Pseudomonas aeruginosa pabC 4-amino-4-deoxychorismate lyase

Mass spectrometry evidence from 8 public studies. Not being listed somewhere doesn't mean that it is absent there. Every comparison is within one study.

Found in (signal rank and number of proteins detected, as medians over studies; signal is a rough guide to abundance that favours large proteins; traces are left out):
- pellicle biofilm [#570 of 1800 (1 study)]
- cultured cells (Pseudomonas aeruginosa with Pseudomonas phage phiKZ) [#1400 of 2700 (1 study)]
- cultured cells (Pseudomonas aeruginosa with Pseudomonas phage WCHPA-P1) [#1800 of 3400 (1 study)]
- cultured cells [#2000 of 3400 (6 studies, 1300 to 2600)]

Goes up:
- Pseudomonas aeruginosa UCBPP-PA14 cells in MOPS minimal medium; nutrient-replete growth vs 48 h nitrogen starvation: 2.5-fold (n=4)